**Pld2 Phospholipase D2 in Mus musculus**

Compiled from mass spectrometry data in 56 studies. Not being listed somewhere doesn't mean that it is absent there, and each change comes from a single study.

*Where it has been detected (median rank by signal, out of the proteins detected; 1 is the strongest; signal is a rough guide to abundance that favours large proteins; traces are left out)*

thymus  no. 1600 of 8000 (1 study)
astrocytes  no. 2500 of 6800 (2 studies, 2400 to 2700)
spinal cord macrophages  no. 2900 of 8400 (1 study)
pericytes  no. 2700 of 5000 (1 study)
thalamus  no. 3800 of 8800 (1 study)
microglia  no. 3500 of 7400 (1 study)
forebrain  no. 3700 of 7600 (1 study)
liver sinusoidal endothelial cells  no. 3500 of 6500 (1 study)
striatum  no. 3900 of 7200 (4 studies, 3800 to 5300)
glomeruli  no. 4600 of 9700 (1 study)
lung  no. 4500 of 9100 (3 studies, 4400 to 4800)
brain  no. 4000 of 6900 (13 studies, middle half 3500 to 4200)
cerebral cortex  no. 4200 of 7900 (2 studies, 3900 to 4600)
paw skin  no. 4000 of 6900 (2 studies, 3800 to 4200)
hippocampus  no. 4200 of 7300 (5 studies, 3700 to 4900)
hypothalamus  no. 4000 of 6600 (2 studies, 4000 to 4100)
subcutaneous adipose tissue  no. 4800 of 8700 (1 study)
fibroblasts  no. 4600 of 7900 (1 study)
cerebellum  no. 4300 of 6600 (3 studies, 2900 to 4400)
dorsal root ganglion  no. 5000 of 8800 (2 studies, 4800 to 5300)
visceral adipose tissue  no. 5000 of 8700 (1 study)
kidney  no. 5600 of 11000 (1 study)
podocytes  no. 4700 of 7400 (1 study)
stomach  no. 4900 of 7100 (1 study)
brain endothelial cells  no. 4900 of 7200 (1 study)
C2C12 cells  no. 5000 of 7200 (1 study)
thoracic aorta  no. 5300 of 7900 (1 study)
liver  no. 6100 of 11000 (1 study)
retina  no. 5100 of 7300 (1 study)
embryonic fibroblasts  no. 5700 of 8800 (1 study)
hepatoma cells  no. 6000 of 8600 (1 study)

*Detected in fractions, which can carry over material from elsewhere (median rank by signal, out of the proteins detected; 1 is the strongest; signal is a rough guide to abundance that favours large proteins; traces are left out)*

brain endothelial cells, extracellular vesicles  no. 670 of 4900 (1 study)

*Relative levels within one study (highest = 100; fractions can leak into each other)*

brain 100, kidney 53, liver 42

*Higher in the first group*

Compound 27 Elovl1 inhibitor (7 days) vs vehicle [membrane fraction of bone marrow cells from INR leukemic mice co-cultured with bone marrow endothelial cells]: 1.7× (n=3)
4 weeks vs 1 week of age [brain of C57BL/6J mice]: 1.7× (n=9)
Ctu1 knockout vs control, both with 50 nM rapamycin [mouse EPP2 pancreatic cancer cells with doxycycline-induced Cas9]: 1.8× (n=5)
Elp3 knockout vs control, both with 50 nM rapamycin [mouse EPP2 pancreatic cancer cells with doxycycline-induced Cas9]: 1.8× (n=5)
50 nM rapamycin (40 h) vs DMSO in Elp3 knockout cells [mouse EPP2 pancreatic cancer cells with doxycycline-induced Cas9]: 1.6× (n=5)
32 °C vs 37 °C, both in 350 mOsm/l medium [quiescent primary lung fibroblasts from mice, grown to confluence in culture]: 1.3× (n=2)
imiquimod with vehicle gel vs vehicle gel only [back skin of adult mice]: 1.6× (n=6)

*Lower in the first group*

high-fat diet vs control diet [subcutaneous white adipose tissue of adult male C57BL/6 mice]: 2.1× (n=6)

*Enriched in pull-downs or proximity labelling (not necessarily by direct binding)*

astrocyte TurboID endfoot pull-down vs tdTomato control pull-down, both PBS-injected [streptavidin pull-downs of biotinylated proteins from isolated cortical blood vessels of adult mice with astrocyte-specific AAV expression]: quantified only in TurboID PBS (n=3)

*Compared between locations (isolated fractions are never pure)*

kidney vs brain [Mus musculus]: 2.5× lower (n=2)
kidney vs brain [Mus musculus]: 1.9× lower (n=2)
liver vs brain [Mus musculus]: 2.4× lower (n=2)